Title: Psmc2, 26S proteasome regulatory subunit 7 in Mus musculus (entries 1 to 249 of 499)

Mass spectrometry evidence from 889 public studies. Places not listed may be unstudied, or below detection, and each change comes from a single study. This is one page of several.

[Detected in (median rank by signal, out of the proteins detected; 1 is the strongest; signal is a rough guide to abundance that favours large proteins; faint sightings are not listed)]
activated CD4+ T cells | #90 of 4600 (2 studies, 75 to 100)
round spermatids | #150 of 6100 (2 studies, 140 to 150)
embryo head | #160 of 7400 (1 study)
spermatocytes | #160 of 7000 (1 study)
KPK cells | #130 of 3700 (1 study)
mini-oocytes | #190 of 6000 (1 study)
B16-F10 cells | #230 of 7400 (1 study)
lens fiber cells | #150 of 2300 (1 study)
naive CD4+ T cells | #180 of 3500 (4 studies, 110 to 640)
lung fibroblasts | #260 of 7100 (1 study)
spermatogonia | #250 of 5900 (2 studies, 160 to 340)
somites | #290 of 7500 (1 study)
KP-1 cells | #200 of 3600 (1 study)
pancreatic cancer organoids | #240 of 5100 (1 study)
posterior presomitic mesoderm | #300 of 7400 (1 study)
anterior presomitic mesoderm | #300 of 7500 (1 study)
ML-1 cells | #300 of 7000 (1 study)
hepatoma cells | #330 of 8600 (1 study)
sperm | #240 of 4200 (3 studies, 240 to 310)
reticulocytes | #170 of 2000 (1 study)
MPC3 cells | #200 of 2500 (1 study)
cortical neurons (Mus musculus with West Nile virus) | #270 of 4800 (1 study)
spinal cord neural stem cells | #290 of 5400 (1 study)
muscle satellite cells | #210 of 2700 (1 study)
NSC-34 cells | #320 of 6300 (1 study)
LLC cells | #300 of 5500 (1 study)
lymph node T cells | #340 of 7000 (1 study)
head | #310 of 5800 (1 study)
neocortex | #300 of 5100 (1 study)
B16 cells | #310 of 5600 (1 study)
blood progenitor cells | #380 of 8300 (1 study)
cytotoxic T cells | #350 of 6600 (5 studies, 290 to 520)
pluripotent stem cells | #360 of 7000 (1 study)
cortical thymic epithelial cells | #240 of 2900 (1 study)
activated B cells | #390 of 7800 (2 studies, 350 to 440)
CLU177 cells | #290 of 4100 (1 study)
LM3 cells | #340 of 5800 (1 study)
bEnd.3 cells | #330 of 5300 (2 studies, 310 to 350)
lung tumor | #320 of 5000 (2 studies, 300 to 340)
skin fibroblasts | #340 of 5400 (1 study)
MutuDC cells | #380 of 6400 (1 study)
N9 microglia | #380 of 6300 (1 study)
fibroblasts | #380 of 6400 (2 studies, 380 to 390)
testis | #330 of 4800 (10 studies, middle half 270 to 440)
activated splenocytes | #340 of 5000 (1 study)
NCU10K cells | #300 of 3600 (1 study)
embryonic stem cells | #350 of 4900 (26 studies, middle half 300 to 480)
embryonic cerebral cortex | #390 of 6200 (2 studies, 360 to 420)
retinal progenitor cells | #350 of 4700 (1 study)
cortical neurons | #360 of 4900 (9 studies, middle half 320 to 410)
tenocytes | #410 of 6200 (1 study)
Paneth cells | #350 of 4600 (1 study)
mIMCD-3 cells | #370 of 5100 (2 studies, 340 to 410)
embryo | #390 of 5400 (2 studies, 280 to 500)
Paneth cells (Mus musculus with Salmonella enterica) | #360 of 4600 (1 study)
Th2 cells | #450 of 7200 (2 studies, 420 to 480)
cardiac endothelial cells | #250 of 2100 (1 study)
NIH-3T3 cells | #360 of 4300 (9 studies, middle half 310 to 390)
iKras PDAC cells | #400 of 5100 (1 study)
kidney medullary cells | #360 of 4200 (1 study)
lens | #310 of 3100 (2 studies, 300 to 320)
preCFU-E bone marrow progenitors | #380 of 4400 (1 study)
CD8+ T cells | #460 of 6500 (15 studies, middle half 340 to 590)
calvarial osteoblasts | #400 of 4800 (1 study)
gastruloids | #410 of 5000 (1 study)
neuroblastoma tumor | #530 of 8200 (2 studies, 520 to 540)
alveolar type 2 cells | #360 of 3700 (1 study)
C2C12 cells | #460 of 6100 (2 studies, 380 to 550)
inhibitory forebrain neurons | #360 of 3800 (1 study)
full-grown oocytes | #330 of 3200 (2 studies, 270 to 400)
BV-2 cells | #460 of 6000 (5 studies, 290 to 630)
cancer-associated fibroblasts | #440 of 5500 (1 study)
diaphragm | #470 of 6100 (1 study)
preosteoclasts | #440 of 5600 (1 study)
ovary | #500 of 6900 (2 studies, 480 to 530)
leukemia stem cells | #470 of 6100 (2 studies, 370 to 570)
MEF cells | #440 of 5100 (1 study)
embryonic fibroblasts | #430 of 4800 (26 studies, middle half 340 to 530)
blastocyst | #400 of 4200 (5 studies, 320 to 560)
tail tendon | #300 of 2300 (1 study)
glomeruli | #620 of 9700 (1 study)
peritoneal mast cells | #430 of 4700 (1 study)
natural killer cells | #420 of 4600 (2 studies, 380 to 460)
preMegE bone marrow progenitors | #410 of 4200 (1 study)
rectus femoris muscle | #320 of 2700 (1 study)
cardiac outflow tract | #500 of 6200 (1 study)
induced regulatory T cells | #390 of 3800 (1 study)
spleen B cells | #490 of 5900 (2 studies, 490 to 500)
cortical astrocytes | #400 of 3900 (2 studies, 390 to 410)
lung adenocarcinoma cells | #490 of 5500 (1 study)
pericytes | #460 of 5000 (1 study)
bone marrow pro/pre-B cells | #420 of 4200 (1 study)
IMG microglial cells | #590 of 7700 (2 studies, 520 to 660)
spleen | #540 of 6300 (12 studies, middle half 430 to 670)
primary myoblasts | #480 of 5000 (2 studies, 350 to 620)
midbrain | #480 of 5100 (1 study)
podocytes | #500 of 5500 (2 studies, 380 to 630)
Th17 cells | #460 of 4600 (2 studies, 330 to 600)
RAW264.7 cells | #420 of 3800 (6 studies, 320 to 740)
pancreatic islets | #520 of 5700 (6 studies, 350 to 940)
cultured microglia | #580 of 7000 (1 study)
Ba/F3 cells | #480 of 4900 (3 studies, 460 to 560)
prefrontal cortex | #520 of 5600 (4 studies, 390 to 690)
BMA3.1A7 cells | #520 of 5500 (1 study)
neural stem cells | #420 of 3600 (4 studies, 260 to 540)
small cell lung cancer cells | #530 of 5700 (1 study)
osteoclasts | #410 of 3400 (1 study)
ventral tegmental area | #400 of 3200 (1 study)
lung tumor-derived cells | #300 of 1800 (1 study)
colon epithelial cells | #490 of 4700 (5 studies, 280 to 1100)
RAW264.7 cells (Mus musculus with Streptococcus suis) | #380 of 2800 (1 study)
thymus | #640 of 7800 (3 studies, 390 to 650)
B cells | #560 of 6000 (3 studies, 530 to 760)
peritoneal exudate cells | #500 of 4700 (1 study)
primary neurons | #520 of 5000 (2 studies, 450 to 580)
pelvis | #570 of 6100 (1 study)
immortalized macrophages | #430 of 3400 (2 studies, 380 to 480)
muscle | #430 of 3500 (3 studies, 290 to 510)
MII oocytes | #530 of 5200 (3 studies, 520 to 810)
forearm bone | #590 of 6400 (1 study)
CGR8 cells | #580 of 6000 (1 study)
hematopoietic progenitor cells | #610 of 6600 (1 study)
spinal cord macrophages | #690 of 8400 (1 study)
colon (Mus musculus with Citrobacter rodentium) | #520 of 4700 (1 study)
colon epithelium (Mus musculus with Citrobacter rodentium) | #610 of 6300 (1 study)
AML cells | #570 of 5600 (1 study)
neural progenitor cells | #370 of 2400 (3 studies, 220 to 380)
spleen T cells | #440 of 3300 (1 study)
Pfa1 cells | #500 of 4100 (1 study)
γδT17 cells | #610 of 6100 (1 study)
MIN6 cells | #590 of 5600 (2 studies, 540 to 640)
germinal vesicle oocytes | #480 of 3800 (2 studies, 350 to 620)
oocytes | #360 of 2000 (9 studies, middle half 210 to 500)
calvaria | #540 of 4600 (1 study)
T-cell blasts | #520 of 4100 (1 study)
sublingual gland | #500 of 3900 (1 study)
J774A.1 cells | #460 of 3200 (2 studies, 200 to 720)
T cells | #580 of 5100 (4 studies, 460 to 780)
MH22a cells | #650 of 6300 (1 study)
lung neutrophils | #520 of 4000 (2 studies, 460 to 580)
Neuro-2a cells | #600 of 5200 (4 studies, 420 to 720)
GT1-7 cells | #510 of 3700 (1 study)
olfactory bulb | #500 of 3600 (3 studies, 370 to 760)
CD4+ T cells | #650 of 6100 (9 studies, middle half 540 to 810)
pre-B cells | #460 of 3000 (2 studies, 320 to 600)
paw skin | #700 of 6900 (2 studies, 670 to 720)
nucleus pulposus | #550 of 4300 (1 study)
spinal cord stem cell cultures | #590 of 4900 (1 study)
late 2-cell embryo | #610 of 5200 (2 studies, 470 to 760)
mast cells | #690 of 6600 (1 study)
neural retina | #670 of 6200 (2 studies, 640 to 710)
reprogrammed hepatocytes | #530 of 3800 (1 study)
E0771 cells | #670 of 6000 (1 study)
C2C12 myoblasts | #360 of 1700 (1 study)
marginal zone B cells | #610 of 4900 (1 study)
forebrain excitatory neurons | #600 of 4700 (1 study)
splenic marginal zone B cells | #620 of 4900 (1 study)
dorsal root ganglion | #780 of 7900 (3 studies, 450 to 1100)
muscle stem cells | #680 of 5900 (2 studies, 590 to 770)
jejunum | #660 of 5400 (3 studies, 590 to 1300)
late 1-cell embryo | #650 of 5200 (2 studies, 520 to 770)
adipose tissue | #720 of 6500 (1 study)
hippocampal neurons | #770 of 7300 (2 studies, 560 to 980)
morula | #440 of 2400 (4 studies, 400 to 620)
submandibular gland | #560 of 3900 (1 study)
distal colon | #710 of 6000 (1 study)
peripheral nerve | #500 of 2900 (1 study)
Hoxb8-derived macrophages | #670 of 5100 (2 studies, 500 to 830)
bone marrow-derived macrophages | #560 of 3600 (13 studies, middle half 430 to 650)
intestinal organoids | #630 of 4600 (3 studies, 500 to 1100)
cortical cultures (Mus musculus with Human alphaherpesvirus 1) | #600 of 4100 (1 study)
pancreatic epithelial cells | #680 of 5400 (1 study)
liver endothelial cells | #600 of 4100 (1 study)
pancreas | #650 of 4800 (4 studies, 560 to 1000)
lymph node fibroblastic reticular cells | #500 of 2800 (1 study)
cortico-hippocampal neurons | #580 of 3800 (1 study)
pancreatic cancer cells | #800 of 7100 (1 study)
8-cell embryo | #410 of 1900 (4 studies, 320 to 500)
right ventricle | #660 of 4800 (4 studies, 550 to 970)
CT26 cells | #440 of 2100 (1 study)
RIL-175 cells | #420 of 1900 (1 study)
granulosa cells | #540 of 3200 (1 study)
extensor digitorum longus muscle | #560 of 3400 (2 studies, 450 to 680)
left ventricle | #670 of 4700 (6 studies, 470 to 970)
microglia | #730 of 5600 (10 studies, middle half 640 to 780)
gonadal adipose tissue | #780 of 6400 (1 study)
left atrium | #710 of 5300 (2 studies, 570 to 860)
ileum | #610 of 3800 (2 studies, 500 to 710)
right atrium | #730 of 5500 (2 studies, 620 to 840)
immortalized bone marrow-derived macrophages | #660 of 4400 (5 studies, 250 to 770)
macrophages | #730 of 5500 (2 studies, 710 to 750)
bone marrow monocytes | #630 of 4100 (1 study)
cochlea | #350 of 1300 (1 study)
proximal colon | #760 of 5900 (1 study)
mixed forebrain culture | #570 of 3300 (1 study)
large intestine | #850 of 7300 (1 study)
gastric epithelial cells | #660 of 4400 (1 study)
Hoxb8 progenitor cells | #690 of 4800 (1 study)
thoracic aorta | #900 of 7900 (1 study)
sciatic nerve | #740 of 5500 (6 studies, 520 to 1400)
epididymal white adipose tissue | #700 of 4800 (5 studies, 290 to 1200)
flexor digitorum brevis muscle | #420 of 1700 (1 study)
hematopoietic stem cells | #400 of 1500 (3 studies, 340 to 700)
EpH4 cells | #430 of 1800 (1 study)
fetal liver HSPCs | #630 of 3800 (1 study)
activated T cells | #490 of 2300 (1 study)
abscess interface (Mus musculus with Staphylococcus aureus) | #480 of 2200 (1 study)
pulmonary artery smooth muscle cells | #490 of 2200 (1 study)
corpus callosum | #740 of 5100 (2 studies, 600 to 870)
femur | #630 of 3700 (2 studies, 520 to 750)
forebrain | #720 of 4700 (2 studies, 660 to 770)
J774A.1 cells (Mus musculus with Mycobacterium smegmatis) | #220 of 430 (1 study)
skeletal muscle | #600 of 3200 (16 studies, middle half 450 to 840)
gastrocnemius muscle | #590 of 3100 (6 studies, 320 to 870)
cortical GFP-negative cells | #670 of 3900 (2 studies, 580 to 770)
TtT/GF cells | #480 of 2000 (1 study)
Hepa 1-6 cells | #840 of 6100 (2 studies, 750 to 930)
AML12 cells | #690 of 4100 (3 studies, 400 to 760)
cultured hippocampal neurons | #720 of 4400 (1 study)
C2C12 myotubes | #660 of 3700 (4 studies, 450 to 780)
kidney glomerulus | #1000 of 8800 (1 study)
lung | #770 of 5000 (21 studies, middle half 600 to 1100)
stomach | #960 of 7700 (3 studies, 830 to 1000)
plantaris muscle | #190 of 300 (1 study)
bone marrow-derived dendritic cells (Mus musculus with Murine coronavirus) | #550 of 2600 (1 study)
4-cell embryo | #450 of 1700 (4 studies, 340 to 510)
intestine | #860 of 6000 (4 studies, 580 to 1800)
bone marrow-derived dendritic cells | #590 of 2900 (2 studies, 530 to 660)
liver sinusoidal endothelial cells | #890 of 6500 (1 study)
peritoneal macrophages | #920 of 6800 (1 study)
liver | #740 of 4500 (96 studies, middle half 560 to 880)
alveolar macrophages | #700 of 4000 (1 study)
striatum | #800 of 5100 (9 studies, middle half 680 to 840)
colonic mucus | #440 of 1500 (1 study)
heart left ventricle | #570 of 2500 (8 studies, middle half 550 to 710)
dorsal root ganglion macrophages | #490 of 1900 (1 study)
Hoxb8-FL cells | #580 of 2600 (1 study)
bone marrow neutrophils | #720 of 4000 (3 studies, 520 to 800)
thalamus | #820 of 5200 (2 studies, 810 to 820)
small intestine epithelium | #740 of 4200 (2 studies, 620 to 870)
cerebral cortex | #780 of 4500 (15 studies, middle half 610 to 920)
Pfa1 embryonic fibroblasts | #500 of 1900 (1 study)
soleus muscle | #690 of 3500 (8 studies, middle half 470 to 930)
back skin | #700 of 3600 (1 study)
kidney abscess (Mus musculus with Staphylococcus aureus) | #540 of 2100 (1 study)
bone marrow | #600 of 2600 (5 studies, 450 to 760)
1-cell embryo | #530 of 2000 (2 studies, 450 to 600)
prostate | #660 of 3100 (2 studies, 630 to 680)
cortical cultures | #610 of 2700 (2 studies, 590 to 630)